# rplF (Large ribosomal subunit protein uL6) in Vibrio cholerae

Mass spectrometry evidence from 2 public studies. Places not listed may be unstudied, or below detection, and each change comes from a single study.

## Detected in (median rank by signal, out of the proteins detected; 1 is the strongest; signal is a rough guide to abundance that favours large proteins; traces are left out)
cultured cells [#100 of 2200 (1 study)]

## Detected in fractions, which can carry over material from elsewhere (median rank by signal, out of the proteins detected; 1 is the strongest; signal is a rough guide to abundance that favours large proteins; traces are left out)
cultured cells, membranes [#290 of 1700 (1 study)]

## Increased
Vibrio cholerae cells; luxO and hapR double knockout vs luxO knockout: 1.5x (n=4)

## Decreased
Vibrio cholerae cells; rpoN knockout vs wild type: 1.5x (n=4)
Vibrio cholerae cells; luxO knockout vs wild type: 1.5x (n=4)